# TBC1D17 TBC1 domain family member 17 in Macaca fascicularis

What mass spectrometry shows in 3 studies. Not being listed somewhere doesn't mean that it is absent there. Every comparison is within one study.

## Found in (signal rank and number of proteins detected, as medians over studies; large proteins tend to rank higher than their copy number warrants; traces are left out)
  spinal cord; rank 2300 of 5200 (1 study)
  cerebral cortex; rank 2700 of 5300 (1 study)
  liver; rank 2900 of 4300 (1 study)

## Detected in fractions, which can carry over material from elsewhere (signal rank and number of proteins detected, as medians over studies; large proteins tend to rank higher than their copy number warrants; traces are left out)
  cerebral cortex, synaptosomes; rank 1800 of 7900 (1 study)